## Gallus gallus A0A3Q2UF48 – Peptidase S1 domain-containing protein

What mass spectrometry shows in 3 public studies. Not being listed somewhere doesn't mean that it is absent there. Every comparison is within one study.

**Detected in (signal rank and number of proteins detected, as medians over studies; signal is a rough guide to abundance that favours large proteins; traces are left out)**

* blood plasma — #42 of 160 (1 study)
* bursa of Fabricius (Gallus gallus with Reticuloendotheliosis virus) — #1900 of 5600 (1 study)

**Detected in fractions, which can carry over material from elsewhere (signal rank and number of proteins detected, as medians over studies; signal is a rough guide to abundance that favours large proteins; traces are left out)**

* egg yolk, extracellular vesicles — #99 of 490 (1 study)